# Gapdhl10 – Glyceraldehyde-3-phosphate dehydrogenase, Rattus norvegicus

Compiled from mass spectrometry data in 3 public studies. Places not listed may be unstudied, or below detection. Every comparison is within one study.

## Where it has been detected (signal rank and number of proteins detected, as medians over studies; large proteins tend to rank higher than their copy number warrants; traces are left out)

cerebral cortex  rank 1500 of 3900 (1 study)

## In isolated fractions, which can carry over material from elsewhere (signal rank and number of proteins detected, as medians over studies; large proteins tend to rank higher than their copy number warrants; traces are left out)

brain, synaptic vesicles  rank 810 of 3200 (1 study)

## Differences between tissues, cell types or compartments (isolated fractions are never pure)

Rattus norvegicus | testis vs liver | 1.9× lower (n=3)